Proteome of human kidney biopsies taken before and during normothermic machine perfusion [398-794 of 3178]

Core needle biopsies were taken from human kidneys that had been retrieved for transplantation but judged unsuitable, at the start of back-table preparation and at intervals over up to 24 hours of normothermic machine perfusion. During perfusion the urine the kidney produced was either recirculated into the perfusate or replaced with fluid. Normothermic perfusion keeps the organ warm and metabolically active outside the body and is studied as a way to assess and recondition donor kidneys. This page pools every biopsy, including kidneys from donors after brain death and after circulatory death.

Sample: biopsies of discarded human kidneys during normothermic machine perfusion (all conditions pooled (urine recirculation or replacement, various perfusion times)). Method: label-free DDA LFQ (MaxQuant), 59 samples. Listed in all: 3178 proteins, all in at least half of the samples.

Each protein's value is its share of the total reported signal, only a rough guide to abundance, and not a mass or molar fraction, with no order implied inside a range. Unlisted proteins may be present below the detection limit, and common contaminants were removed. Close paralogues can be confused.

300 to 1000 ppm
* AKR7A2 (Aflatoxin B1 aldehyde reductase member 2) [O43488]
* ALAD (Delta-aminolevulinic acid dehydratase) [P13716]
* ALDH3A2 (Aldehyde dehydrogenase family 3 member A2) [P51648]
* ALDH5A1 (Succinate-semialdehyde dehydrogenase, mitochondrial) [P51649]
* APEH (Acylamino-acid-releasing enzyme) [P13798]
* ARPC2 (Actin-related protein 2/3 complex subunit 2) [O15144]
* ARPC4 (Actin-related protein 2/3 complex subunit 4) [P59998]
* ASAH1 (Acid ceramidase) [Q13510]
* BDH2 (Dehydrogenase/reductase SDR family member 6) [Q9BUT1]
* BHMT2 (S-methylmethionine--homocysteine S-methyltransferase BHMT2) [Q9H2M3]
* C9 (Complement component C9) [P02748]
* CAPNS1 (Calpain small subunit 1) [P04632]
* CAPZA2 (F-actin-capping protein subunit alpha-2) [P47755]
* CCT5 (T-complex protein 1 subunit epsilon) [P48643]
* CHCHD3 (MICOS complex subunit MIC19) [Q9NX63]
* COL1A2 (Collagen alpha-2(I) chain) [P08123]
* COX5B (Cytochrome c oxidase subunit 5B, mitochondrial) [P10606]
* CYB5R1 (NADH-cytochrome b5 reductase 1) [Q9UHQ9]
* DBT (Lipoamide acyltransferase component of branched-chain alpha-keto acid dehydrogenase complex, mitochondrial) [P11182]
* DDAH1 (N(G),N(G)-dimethylarginine dimethylaminohydrolase 1) [O94760]
* ECHDC3 (Enoyl-CoA hydratase domain-containing protein 3, mitochondrial) [Q96DC8]
* EEF1D (Elongation factor 1-delta) [P29692]
* EHHADH (Peroxisomal bifunctional enzyme) [Q08426]
* EIF5A/EIF5AL1 (Eukaryotic translation initiation factor 5A-1) [P63241]
* FMO1 (Flavin-containing monooxygenase 1) [Q01740]
* GALM (Galactose mutarotase) [Q96C23]
* GLO1 (Lactoylglutathione lyase) [Q04760]
* GLOD4 (Glyoxalase domain-containing protein 4) [Q9HC38]
* H3-3A/H3-4/H3-5 (Histone H3.3) [P84243]
* HDHD3 (Haloacid dehalogenase-like hydrolase domain-containing protein 3) [Q9BSH5]
* HOGA1 (4-hydroxy-2-oxoglutarate aldolase, mitochondrial) [Q86XE5]
* HSPA2 (Heat shock-related 70 kDa protein 2) [P54652]
* HYOU1 (Hypoxia up-regulated protein 1) [Q9Y4L1]
* ISOC2 (Isochorismatase domain-containing protein 2) [Q96AB3]
* LTA4H (Leukotriene A-4 hydrolase) [P09960]
* NAT8 (N-acetyltransferase 8) [Q9UHE5]
* NDRG1 (Protein NDRG1) [Q92597]
* NDUFA10 (NADH dehydrogenase [ubiquinone] 1 alpha subcomplex subunit 10, mitochondrial) [O95299]
* NDUFA13 (NADH dehydrogenase [ubiquinone] 1 alpha subcomplex subunit 13) [Q9P0J0]
* OGDHL (2-oxoglutarate dehydrogenase-like, mitochondrial) [Q9ULD0]
* PKLR (Pyruvate kinase PKLR) [P30613]
* PPP2R1A (Serine/threonine-protein phosphatase 2A 65 kDa regulatory subunit A alpha isoform) [P30153]
* PSMA1 (Proteasome subunit alpha type-1) [P25786]
* PSME2 (Proteasome activator complex subunit 2) [Q9UL46]
* PTBP1 (Polypyrimidine tract-binding protein 1) [P26599]
* PYGB (Glycogen phosphorylase, brain form) [P11216]
* RPL12 (Large ribosomal subunit protein uL11) [P30050]
* SCP2 (Sterol carrier protein 2) [P22307]
* SFXN2 (Sideroflexin-2) [Q96NB2]
* SUOX (Sulfite oxidase, mitochondrial) [P51687]
* TPM4 (Tropomyosin alpha-4 chain) [P67936]
* TUBA4A (Tubulin alpha-4A chain) [P68366]
* VIL1 (Villin-1) [P09327]
* YWHAG (14-3-3 protein gamma) [P61981]
* YWHAQ (14-3-3 protein theta) [P27348]

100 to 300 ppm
* A2M (Alpha-2-macroglobulin) [P01023]
* AARS1 (Alanine--tRNA ligase, cytoplasmic) [P49588]
* AASS (Alpha-aminoadipic semialdehyde synthase, mitochondrial) [Q9UDR5]
* ACACA/ACACB (Acetyl-CoA carboxylase 1) [Q13085]
* ACAD8 (Isobutyryl-CoA dehydrogenase, mitochondrial) [Q9UKU7]
* ACAD9 (Complex I assembly factor ACAD9, mitochondrial) [Q9H845]
* ACLY (ATP-citrate synthase) [P53396]
* ACOT13 (Acyl-coenzyme A thioesterase 13) [Q9NPJ3]
* ACSF2 (Medium-chain acyl-CoA ligase ACSF2, mitochondrial) [Q96CM8]
* ACSS1 (Acetyl-coenzyme A synthetase 2-like, mitochondrial) [Q9NUB1]
* ACSS3 (Acyl-CoA synthetase short-chain family member 3, mitochondrial) [Q9H6R3]
* ACTB (Actin, cytoplasmic 1) [P60709]
* ACTR2 (Actin-related protein 2) [P61160]
* ACY3 (N-acyl-aromatic-L-amino acid amidohydrolase (carboxylate-forming)) [Q96HD9]
* ADD1 (Alpha-adducin) [P35611]
* AFG3L2 (Mitochondrial inner membrane m-AAA protease component AFG3L2) [Q9Y4W6]
* AGXT2 (Alanine--glyoxylate aminotransferase 2, mitochondrial) [Q9BYV1]
* AK1 (Adenylate kinase isoenzyme 1) [P00568]
* AKAP12 (A-kinase anchor protein 12) [Q02952]
* ALDOC (Fructose-bisphosphate aldolase C) [P09972]
* AMACR (Alpha-methylacyl-CoA racemase) [Q9UHK6]
* AMBP (Protein AMBP) [P02760]
* ANP32A (Acidic leucine-rich nuclear phosphoprotein 32 family member A) [P39687]
* ANXA1 (Annexin A1) [P04083]
* ANXA3 (Annexin A3) [P12429]
* AOX1 (Aldehyde oxidase) [Q06278]
* AP2B1 (AP-2 complex subunit beta) [P63010]
* AP2M1 (AP-2 complex subunit mu) [Q96CW1]
* APCS (Serum amyloid P-component) [P02743]
* APEX1 (DNA repair nuclease/redox regulator APEX1) [P27695]
* APMAP (Adipocyte plasma membrane-associated protein) [Q9HDC9]
* APRT (Adenine phosphoribosyltransferase) [P07741]
* ARHGAP1 (Rho GTPase-activating protein 1) [Q07960]
* ARPC1B (Actin-related protein 2/3 complex subunit 1B) [O15143]
* ARPC3 (Actin-related protein 2/3 complex subunit 3) [O15145]
* ASL (Argininosuccinate lyase) [P04424]
* ASPDH (Aspartate dehydrogenase domain-containing protein) [A6ND91]
* ATIC (Bifunctional purine biosynthesis protein ATIC) [P31939]
* ATP2A2 (Sarcoplasmic/endoplasmic reticulum calcium ATPase 2) [P16615]
* ATP5F1A (ATP synthase F(1) complex subunit alpha, mitochondrial) [P25705]
* ATP5F1D (ATP synthase F(1) complex subunit delta, mitochondrial) [P30049]
* ATP5ME (ATP synthase F(0) complex subunit e, mitochondrial) [P56385]
* ATP5MK (ATP synthase F(0) complex subunit k, mitochondrial) [Q96IX5]
* ATP6V0A1 (V-type proton ATPase 116 kDa subunit a 1) [Q93050]
* ATP6V0D1 (V-type proton ATPase subunit d 1) [P61421]
* ATP6V1B1 (V-type proton ATPase subunit B, kidney isoform) [P15313]
* ATP6V1C1 (V-type proton ATPase subunit C 1) [P21283]
* ATP6V1D (V-type proton ATPase subunit D) [Q9Y5K8]
* ATP6V1E1/ATP6V1E2 (V-type proton ATPase subunit E 1) [P36543]
* AUH (Methylglutaconyl-CoA hydratase, mitochondrial) [Q13825]
* BCAT2 (Branched-chain-amino-acid aminotransferase, mitochondrial) [O15382]
* BCKDHA (2-oxoisovalerate dehydrogenase subunit alpha, mitochondrial) [P12694]
* BLVRB (Flavin reductase (NADPH)) [P30043]
* BPNT1 (3'(2'),5'-bisphosphate nucleotidase 1) [O95861]
* C1QBP (Complement component 1 Q subcomponent-binding protein, mitochondrial) [Q07021]
* CA12 (Carbonic anhydrase 12) [O43570]
* CAPG (Macrophage-capping protein) [P40121]
* CAVIN1 (Caveolae-associated protein 1) [Q6NZI2]
* CBR3 (Carbonyl reductase [NADPH] 3) [O75828]
* CD81 (CD81 antigen) [P60033]
* CD9 (CD9 antigen) [P21926]
* CDC42 (Cell division control protein 42 homolog) [P60953]
* CES2 (Cocaine esterase) [O00748]
* CLTB (Clathrin light chain B) [P09497]
* CLYBL (Citramalyl-CoA lyase, mitochondrial) [Q8N0X4]
* CNN1 (Calponin-1) [P51911]
* COA3 (Cytochrome c oxidase assembly factor 3 homolog, mitochondrial) [Q9Y2R0]
* COASY (Bifunctional coenzyme A synthase) [Q13057]
* COL1A1 (Collagen alpha-1(I) chain) [P02452]
* COL6A2 (Collagen alpha-2(VI) chain) [P12110]
* COMT (Catechol O-methyltransferase) [P21964]
* COPB1 (Coatomer subunit beta) [P53618]
* COPB2 (Coatomer subunit beta') [P35606]
* COPG1 (Coatomer subunit gamma-1) [Q9Y678]
* CORO1B (Coronin-1B) [Q9BR76]
* COX6B1 (Cytochrome c oxidase subunit 6B1) [P14854]
* COX7A2 (Cytochrome c oxidase subunit 7A2, mitochondrial) [P14406]
* COX7A2L (Cytochrome c oxidase subunit 7A2-like, mitochondrial) [O14548]
* CPNE3 (Copine-3) [O75131]
* CPQ (Carboxypeptidase Q) [Q9Y646]
* CPT1A (Carnitine O-palmitoyltransferase 1, liver isoform) [P50416]
* CPVL (Probable serine carboxypeptidase CPVL) [Q9H3G5]
* CRAT (Carnitine O-acetyltransferase) [P43155]
* CRIP2 (Cysteine-rich protein 2) [P52943]
* CRYM (Ketimine reductase mu-crystallin) [Q14894]
* CSTB (Cystatin-B) [P04080]
* CTNNB1 (Catenin beta-1) [P35222]
* CTNND1 (Catenin delta-1) [O60716]
* CTSC (Dipeptidyl peptidase 1) [P53634]
* CTSH (Pro-cathepsin H) [P09668]
* CTSZ (Cathepsin Z) [Q9UBR2]
* CTTN (Src substrate cortactin) [Q14247]
* DAB2 (Disabled homolog 2) [P98082]
* DARS1 (Aspartate--tRNA ligase, cytoplasmic) [P14868]
* DARS2 (Aspartate--tRNA ligase, mitochondrial) [Q6PI48]
* DBI (Acyl-CoA-binding protein) [P07108]
* DCTN2 (Dynactin subunit 2) [Q13561]
* DDB1 (DNA damage-binding protein 1) [Q16531]
* DDX1 (ATP-dependent RNA helicase DDX1) [Q92499]
* DES (Desmin) [P17661]
* DNPH1 (5-hydroxymethyl-dUMP N-hydrolase) [O43598]
* DSTN (Destrin) [P60981]
* ECHDC1 (Ethylmalonyl-CoA decarboxylase) [Q9NTX5]
* ECHDC2 (Enoyl-CoA hydratase domain-containing protein 2, mitochondrial) [Q86YB7]
* EHD1 (EH domain-containing protein 1) [Q9H4M9]
* EHD2 (EH domain-containing protein 2) [Q9NZN4]
* EHD4 (EH domain-containing protein 4) [Q9H223]
* EIF3A (Eukaryotic translation initiation factor 3 subunit A) [Q14152]
* EIF4A2 (Eukaryotic initiation factor 4A-II) [Q14240]
* EMILIN1 (EMILIN-1) [Q9Y6C2]
* EPRS1 (Bifunctional glutamate/proline--tRNA ligase) [P07814]
* ERP29 (Endoplasmic reticulum resident protein 29) [P30040]
* ESYT1 (Extended synaptotagmin-1) [Q9BSJ8]
* F13A1 (Coagulation factor XIII A chain) [P00488]
* F9 (Coagulation factor IX) [P00740]
* FAM162A (Protein FAM162A) [Q96A26]
* FASN (Fatty acid synthase) [P49327]
* FBN1 (Fibrillin-1) [P35555]
* FBP2 (Fructose-1,6-bisphosphatase isozyme 2) [O00757]
* FERMT2 (Fermitin family homolog 2) [Q96AC1]
* FGA (Fibrinogen alpha chain) [P02671]
* FGB (Fibrinogen beta chain) [P02675]
* FKBP4 (Peptidyl-prolyl cis-trans isomerase FKBP4) [Q02790]
* FLOT1 (Flotillin-1) [O75955]
* GBE1 (1,4-alpha-glucan-branching enzyme) [Q04446]
* GCDH (Glutaryl-CoA dehydrogenase, mitochondrial) [Q92947]
* GDA (Guanine deaminase) [Q9Y2T3]
* GDI1 (Rab GDP dissociation inhibitor alpha) [P31150]
* GET3 (ATPase GET3) [O43681]
* GK/GK3 (Glycerol kinase) [P32189]
* GLB1 (Beta-galactosidase) [P16278]
* GLRX (Glutaredoxin-1) [P35754]
* GLYATL1 (Glycine N-acyltransferase-like protein 1) [Q969I3]
* GNAI2 (Guanine nucleotide-binding protein G(i) subunit alpha-2) [P04899]
* GNAS (Guanine nucleotide-binding protein G(s) subunit alpha isoforms short) [P63092]
* GNB1 (Guanine nucleotide-binding protein G(I)/G(S)/G(T) subunit beta-1) [P62873]
* GNB2 (Guanine nucleotide-binding protein G(I)/G(S)/G(T) subunit beta-2) [P62879]
* GNPDA1 (Glucosamine-6-phosphate deaminase 1) [P46926]
* GPD1L (Glycerol-3-phosphate dehydrogenase 1-like protein) [Q8N335]
* GPT (Alanine aminotransferase 1) [P24298]
* GPX1 (Glutathione peroxidase 1) [P07203]
* GSS (Glutathione synthetase) [P48637]
* GSTT1 (Glutathione S-transferase theta-1) [P30711]
* H1-0 (Histone H1.0) [P07305]
* H2BC21/H2BC3/H2BC17/… (Histone H2B type 2-E) [Q16778]
* HEXB (Beta-hexosaminidase subunit beta) [P07686]
* HINT2 (Adenosine 5'-monophosphoramidase HINT2) [Q9BX68]
* HMGB1 (High mobility group protein B1) [P09429]
* HMGCS2 (Hydroxymethylglutaryl-CoA synthase, mitochondrial) [P54868]
* HMOX1 (Heme oxygenase 1) [P09601]
* HNMT (Histamine N-methyltransferase) [P50135]
* HNRNPM (Heterogeneous nuclear ribonucleoprotein M) [P52272]
* HSD17B12 (Very-long-chain 3-oxoacyl-CoA reductase) [Q53GQ0]
* HSD17B8 ((3R)-3-hydroxyacyl-CoA dehydrogenase) [Q92506]
* IGHA1 (Immunoglobulin heavy constant alpha 1) [P01876]
* ILF2 (Interleukin enhancer-binding factor 2) [Q12905]
* ILF3 (Interleukin enhancer-binding factor 3) [Q12906]
* ILK (Scaffold protein ILK) [Q13418]
* ITGA1 (Integrin alpha-1) [P56199]
* ITGA6 (Integrin alpha-6) [P23229]
* JUP (Junction plakoglobin) [P14923]
* KPNB1 (Importin subunit beta-1) [Q14974]
* KTN1 (Kinectin) [Q86UP2]
* LACTB2 (Endoribonuclease LACTB2) [Q53H82]
* LAMB1 (Laminin subunit beta-1) [P07942]
* LAMB2 (Laminin subunit beta-2) [P55268]
* LAMP1 (Lysosome-associated membrane glycoprotein 1) [P11279]
* LASP1 (LIM and SH3 domain protein 1) [Q14847]
* LDHD (Probable D-lactate dehydrogenase, mitochondrial) [Q86WU2]
* LETM1 (Mitochondrial proton/calcium exchanger protein) [O95202]
* LGALS3BP (Galectin-3-binding protein) [Q08380]
* LMAN1 (Protein ERGIC-53) [P49257]
* LMAN2 (Vesicular integral-membrane protein VIP36) [Q12907]
* LMNB2 (Lamin-B2) [Q03252]
* LYZ (Lysozyme C) [P61626]
* MAP4 (Microtubule-associated protein 4) [P27816]
* MAT2A (S-adenosylmethionine synthase isoform type-2) [P31153]
* MLEC (Malectin) [Q14165]
* MMUT (Methylmalonyl-CoA mutase, mitochondrial) [P22033]
* MPC2 (Mitochondrial pyruvate carrier 2) [O95563]
* MPST (3-mercaptopyruvate sulfurtransferase) [P25325]
* MT-ATP6 (ATP synthase F(0) complex subunit a) [P00846]
* MTCH2 (Mitochondrial carrier homolog 2) [Q9Y6C9]
* MYH14 (Myosin-14) [Q7Z406]
* MYL12A/MYL12B (Myosin regulatory light chain 12A) [P19105]
* MYLK (Myosin light chain kinase, smooth muscle) [Q15746]
* NAMPT (Nicotinamide phosphoribosyltransferase) [P43490]
* NAPA (Alpha-soluble NSF attachment protein) [P54920]
* NAPSA (Napsin-A) [O96009]
* NARS1 (Asparagine--tRNA ligase, cytoplasmic) [O43776]
* NCL (Nucleolin) [P19338]
* NDUFA11 (NADH dehydrogenase [ubiquinone] 1 alpha subcomplex subunit 11) [Q86Y39]
* NDUFA12 (NADH dehydrogenase [ubiquinone] 1 alpha subcomplex subunit 12) [Q9UI09]
* NDUFA5 (NADH dehydrogenase [ubiquinone] 1 alpha subcomplex subunit 5) [Q16718]
* NDUFA6 (NADH dehydrogenase [ubiquinone] 1 alpha subcomplex subunit 6) [P56556]
* NDUFA8 (NADH dehydrogenase [ubiquinone] 1 alpha subcomplex subunit 8) [P51970]
* NDUFB4 (NADH dehydrogenase [ubiquinone] 1 beta subcomplex subunit 4) [O95168]
* NDUFB9 (NADH dehydrogenase [ubiquinone] 1 beta subcomplex subunit 9) [Q9Y6M9]
* NDUFS5 (NADH dehydrogenase [ubiquinone] iron-sulfur protein 5) [O43920]
* NDUFS8 (NADH dehydrogenase [ubiquinone] iron-sulfur protein 8, mitochondrial) [O00217]
* NDUFV2 (NADH dehydrogenase [ubiquinone] flavoprotein 2, mitochondrial) [P19404]
* NES (Nestin) [P48681]
* NID2 (Nidogen-2) [Q14112]
* NIPSNAP2 (Protein NipSnap homolog 2) [O75323]
* NIPSNAP3A (Protein NipSnap homolog 3A) [Q9UFN0]
* NONO (Non-POU domain-containing octamer-binding protein) [Q15233]
* NPC2 (NPC intracellular cholesterol transporter 2) [P61916]
* NPM1 (Nucleophosmin) [P06748]
* OAT (Ornithine aminotransferase, mitochondrial) [P04181]
* OCIAD2 (OCIA domain-containing protein 2) [Q56VL3]
* OGN (Mimecan) [P20774]
* OLA1 (Obg-like ATPase 1) [Q9NTK5]
* OPLAH (5-oxoprolinase) [O14841]
* ORM1 (Alpha-1-acid glycoprotein 1) [P02763]
* OTUB1 (Ubiquitin thioesterase OTUB1) [Q96FW1]
* PA2G4 (Proliferation-associated protein 2G4) [Q9UQ80]
* PACSIN2 (Protein kinase C and casein kinase substrate in neurons protein 2) [Q9UNF0]
* PAICS (Bifunctional phosphoribosylaminoimidazole carboxylase/phosphoribosylaminoimidazole succinocarboxamide synthetase) [P22234]
* PCBD1 (Pterin-4-alpha-carbinolamine dehydratase) [P61457]
* PDXK (Pyridoxal kinase) [O00764]
* PDZK1IP1 (PDZK1-interacting protein 1) [Q13113]
* PFKM (ATP-dependent 6-phosphofructokinase, muscle type) [P08237]
* PFKP (ATP-dependent 6-phosphofructokinase, platelet type) [Q01813]
* PGLS (6-phosphogluconolactonase) [O95336]
* PGM2 (Phosphopentomutase) [Q96G03]
* PGRMC1 (Membrane-associated progesterone receptor component 1) [O00264]
* PIGR (Polymeric immunoglobulin receptor) [P01833]
* PIPOX (Peroxisomal sarcosine oxidase) [Q9P0Z9]
* PODXL (Podocalyxin) [O00592]
* POR (NADPH--cytochrome P450 reductase) [P16435]
* PPA1 (Inorganic pyrophosphatase) [Q15181]
* PRKAR2A (cAMP-dependent protein kinase type II-alpha regulatory subunit) [P13861]
* PRKDC (DNA-dependent protein kinase catalytic subunit) [P78527]
* PRODH2 (Hydroxyproline dehydrogenase) [Q9UF12]
* PRPF8 (Pre-mRNA-processing-splicing factor 8) [Q6P2Q9]
* PSMA2 (Proteasome subunit alpha type-2) [P25787]
* PSMA3 (Proteasome subunit alpha type-3) [P25788]
* PSMA4 (Proteasome subunit alpha type-4) [P25789]
* PSMA5 (Proteasome subunit alpha type-5) [P28066]
* PSMA6 (Proteasome subunit alpha type-6) [P60900]
* PSMB1 (Proteasome subunit beta type-1) [P20618]
* PSMC6 (26S proteasome regulatory subunit 10B) [P62333]
* PSMD11 (26S proteasome non-ATPase regulatory subunit 11) [O00231]
* PSMD2 (26S proteasome non-ATPase regulatory subunit 2) [Q13200]
* PTER (N-acetyltaurine hydrolase) [Q96BW5]
* PTGES3 (Prostaglandin E synthase 3) [Q15185]
* PURA (Transcriptional activator protein Pur-alpha) [Q00577]
* RAB1A (Ras-related protein Rab-1A) [P62820]
* RAC1/RAC3 (Ras-related C3 botulinum toxin substrate 1) [P63000]
* RARS1 (Arginine--tRNA ligase, cytoplasmic) [P54136]
* RBMX/RBMXL1 (RNA-binding motif protein, X chromosome) [P38159]
* RBP4 (Retinol-binding protein 4) [P02753]
* RBP5 (Retinol-binding protein 5) [P82980]
* RDH11 (Retinol dehydrogenase 11) [Q8TC12]
* RDX (Radixin) [P35241]
* REEP5 (Receptor expression-enhancing protein 5) [Q00765]
* RENBP (N-acylglucosamine 2-epimerase) [P51606]
* RNPEP (Aminopeptidase B) [Q9H4A4]
* RPL10A (Large ribosomal subunit protein uL1) [P62906]
* RPL11 (Large ribosomal subunit protein uL5) [P62913]
* RPL14 (Large ribosomal subunit protein eL14) [P50914]
* RPL4 (Large ribosomal subunit protein uL4) [P36578]
* RPL5 (Large ribosomal subunit protein uL18) [P46777]
* RPL7 (Large ribosomal subunit protein uL30) [P18124]
* RPL7A (Large ribosomal subunit protein eL8) [P62424]
* RPN2 (Dolichyl-diphosphooligosaccharide--protein glycosyltransferase subunit 2) [P04844]
* RPS12 (Small ribosomal subunit protein eS12) [P25398]
* RPS13 (Small ribosomal subunit protein uS15) [P62277]
* RPS16 (Small ribosomal subunit protein uS9) [P62249]
* RPS18 (Small ribosomal subunit protein uS13) [P62269]
* RPS19 (Small ribosomal subunit protein eS19) [P39019]
* RPS2 (Small ribosomal subunit protein uS5) [P15880]
* RPS20 (Small ribosomal subunit protein uS10) [P60866]
* RPS4X (Small ribosomal subunit protein eS4, X isoform) [P62701]
* RPS5 (Small ribosomal subunit protein uS7) [P46782]
* RPS7 (Small ribosomal subunit protein eS7) [P62081]
* RPS8 (Small ribosomal subunit protein eS8) [P62241]
* RPS9 (Small ribosomal subunit protein uS4) [P46781]
* RRBP1 (Ribosome-binding protein 1) [Q9P2E9]
* RSU1 (Ras suppressor protein 1) [Q15404]
* RTCB (RNA-splicing ligase RtcB homolog) [Q9Y3I0]
* S100A11 (Protein S100-A11) [P31949]
* S100A4 (Protein S100-A4) [P26447]
* SAMM50 (Sorting and assembly machinery component 50 homolog) [Q9Y512]
* SARDH (Sarcosine dehydrogenase, mitochondrial) [Q9UL12]
* SCCPDH (Saccharopine dehydrogenase-like oxidoreductase) [Q8NBX0]
* SDHC (Succinate dehydrogenase cytochrome b560 subunit, mitochondrial) [Q99643]
* SEC22B (Vesicle-trafficking protein SEC22b) [O75396]
* SEPTIN2 (Septin-2) [Q15019]
* SEPTIN9 (Septin-9) [Q9UHD8]
* SERPINB1 (Leukocyte elastase inhibitor) [P30740]
* SERPINC1 (Antithrombin-III) [P01008]
* SERPINH1 (Serpin H1) [P50454]
* SET/SETSIP (Protein SET) [Q01105]
* SFN (14-3-3 protein sigma) [P31947]
* SFPQ (Splicing factor, proline- and glutamine-rich) [P23246]
* SFXN3 (Sideroflexin-3) [Q9BWM7]
* SLC25A1 (Tricarboxylate transport protein, mitochondrial) [P53007]
* SLC25A12 (Electrogenic aspartate/glutamate antiporter SLC25A12, mitochondrial) [O75746]
* SLC25A6 (ADP/ATP translocase 3) [P12236]
* SLC27A2 (Long-chain fatty acid transport protein 2) [O14975]
* SND1 (Staphylococcal nuclease domain-containing protein 1) [Q7KZF4]
* SNX2 (Sorting nexin-2) [O60749]
* SNX5 (Sorting nexin-5) [Q9Y5X3]
* SPR (Sepiapterin reductase) [P35270]
* SPTB (Spectrin beta chain, erythrocytic) [P11277]
* SPTBN1 (Spectrin beta chain, non-erythrocytic 1) [Q01082]
* SRI (Sorcin) [P30626]
* STOM (Stomatin) [P27105]
* STOML2 (Stomatin-like protein 2, mitochondrial) [Q9UJZ1]
* SYPL1 (Synaptophysin-like protein 1) [Q16563]
* THBS1 (Thrombospondin-1) [P07996]
* TINAG (Tubulointerstitial nephritis antigen) [Q9UJW2]
* TOMM70 (Mitochondrial import receptor subunit TOM70) [O94826]
* TPP1 (Tripeptidyl-peptidase 1) [O14773]
* TPT1 (Translationally-controlled tumor protein) [P13693]
* TRIM28 (Transcription intermediary factor 1-beta) [Q13263]
* TTC38 (Tetratricopeptide repeat protein 38) [Q5R3I4]
* TTR (Transthyretin) [P02766]
* TUBB4B (Tubulin beta-4B chain) [P68371]
* TUBB8 (Tubulin beta-8 chain) [Q3ZCM7]
* TXNDC5 (Thioredoxin domain-containing protein 5) [Q8NBS9]
* TXNL1 (Thioredoxin-like protein 1) [O43396]
* UBE2N/UBE2NL (Ubiquitin-conjugating enzyme E2 N) [P61088]
* UBTF (Nucleolar transcription factor 1) [P17480]
* UCHL1 (Ubiquitin carboxyl-terminal hydrolase isozyme L1) [P09936]
* UGDH (UDP-glucose 6-dehydrogenase) [O60701]
* UGGT1 (UDP-glucose:glycoprotein glucosyltransferase 1) [Q9NYU2]
* UGT2A3 (UDP-glucuronosyltransferase 2A3) [Q6UWM9]
* UGT2B7 (UDP-glucuronosyltransferase 2B7) [P16662]
* UQCR10 (Cytochrome b-c1 complex subunit 9) [Q9UDW1]
* UQCRB (Cytochrome b-c1 complex subunit 7) [P14927]
* UQCRH (Cytochrome b-c1 complex subunit 6, mitochondrial) [P07919]
* UQCRQ (Cytochrome b-c1 complex subunit 8) [O14949]
* USO1 (General vesicular transport factor p115) [O60763]
* USP5 (Ubiquitin carboxyl-terminal hydrolase 5) [P45974]
* VAPA (Vesicle-associated membrane protein-associated protein A) [Q9P0L0]
* VARS1 (Valine--tRNA ligase) [P26640]
* VCAN (Versican core protein) [P13611]
* VPS35 (Vacuolar protein sorting-associated protein 35) [Q96QK1]
* WARS1 (Tryptophan--tRNA ligase, cytoplasmic) [P23381]
* YWHAH (14-3-3 protein eta) [Q04917]